# Danio rerio nudcd3 (NudC domain-containing protein 3)

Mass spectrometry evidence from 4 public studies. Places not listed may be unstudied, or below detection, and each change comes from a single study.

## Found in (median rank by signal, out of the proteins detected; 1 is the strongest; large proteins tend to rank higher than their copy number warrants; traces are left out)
* sperm | #1100 of 4700 (1 study)
* PAC2 cells | #1300 of 6400 (1 study)
* ventricle | #2800 of 5000 (1 study)
* atrium | #3000 of 5300 (1 study)
* larval trunk | #3800 of 6800 (1 study)

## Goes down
* day 28 (late stationary phase) vs day 4 (early exponential phase) [zebrafish PAC2 embryonic cell line cultured cells]: 1.5-fold (n=3)
* day 18 (early stationary phase) vs day 7 (mid-exponential phase) [zebrafish PAC2 embryonic cell line cultured cells]: 1.5-fold (n=3)